Bacillus subtilis ydhC Uncharacterized HTH-type transcriptional regulator YdhC [O05494]

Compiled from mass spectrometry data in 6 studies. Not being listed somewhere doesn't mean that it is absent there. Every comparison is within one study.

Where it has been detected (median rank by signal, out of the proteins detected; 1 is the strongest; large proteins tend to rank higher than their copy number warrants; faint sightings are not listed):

- spores and germinating cells  #990 of 1500 (1 study)
- cultured cells  #1100 of 1700 (4 studies, 700 to 1400)
- pellicle biofilm  #1500 of 2500 (1 study)

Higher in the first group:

- 3% ethanol (60 min) vs untreated, in stressosome deletion strain, in Bacillus subtilis PY79 cells with clean deletion of rsbRA-rsbS and all other stressosome components: 2.1× (n=3)